**Uncharacterized protein T09B9.4 (T09B9.4), Caenorhabditis elegans**

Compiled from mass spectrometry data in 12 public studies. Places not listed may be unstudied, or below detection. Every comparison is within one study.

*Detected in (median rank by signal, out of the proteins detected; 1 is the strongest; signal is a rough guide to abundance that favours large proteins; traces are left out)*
  young adult	no. 2400 of 5400 (1 study)
  whole animal	no. 3000 of 5500 (2 studies, 2700 to 3200)
  whole organism	no. 2800 of 4800 (4 studies, 2100 to 3400)
  whole body	no. 2900 of 5100 (3 studies, 1200 to 3300)
  L4 larva	no. 4000 of 6000 (1 study)

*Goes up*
  added Sip1 vs no added chaperone — soluble fraction of lysate from non-synchronized hsp-17 deletion Caenorhabditis elegans heated at 37 °C — 2.4x (n=4)
  day 5 vs day 1 of adulthood, wild type — whole adult C. elegans worms — 1.5x (n=4)

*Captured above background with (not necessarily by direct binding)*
  Sip1 pull-down vs pre-immune serum control, at 20 °C — antiserum co-immunoprecipitations from lysate of mixed-stage Caenorhabditis elegans worms — 10x (n=3)
  Hsp16.2 pull-down vs pre-immune serum control, at 20 °C — antiserum co-immunoprecipitations from lysate of mixed-stage Caenorhabditis elegans worms — 8.1x (n=3)
  UV-crosslinked vs non-crosslinked oligo(dT) capture, wild type — oligo(dT) pull-downs from young adult wild-type Caenorhabditis elegans worms — quantified only in WT crosslinked (n=2)
  UV-crosslinked vs non-crosslinked oligo(dT) capture, vhl-1(ok161) mutant — oligo(dT) pull-downs from young adult vhl-1(ok161) mutant Caenorhabditis elegans worms — quantified only in vhl-1 crosslinked (n=2)